Title: Staphylococcus aureus SAUSA300_0822, Iron-sulfur cluster assembly SufBD family protein SAUSA300_0822

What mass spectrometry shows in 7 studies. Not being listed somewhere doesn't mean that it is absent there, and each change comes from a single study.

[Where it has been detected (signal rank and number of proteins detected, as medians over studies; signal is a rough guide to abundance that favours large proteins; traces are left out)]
  cultured cells; #210 of 1400 (7 studies, 140 to 540)

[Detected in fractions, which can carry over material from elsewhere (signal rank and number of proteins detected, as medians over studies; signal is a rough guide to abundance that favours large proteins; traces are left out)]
  cultured cells, culture medium; #270 of 1400 (1 study)

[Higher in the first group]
  growth on bovine serum vs growth on BHI — Staphylococcus aureus JE2 (MRSA) cultures grown on agar — 1.8× (n=5)
  growth in milk vs growth on BHI — Staphylococcus aureus JE2 (MRSA) cultures grown on agar — 2.2× (n=5)

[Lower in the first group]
  16 h vs 3 h of growth — secreted proteins from Staphylococcus aureus USA300 LAC cultures grown in TSB — 5× (n=4)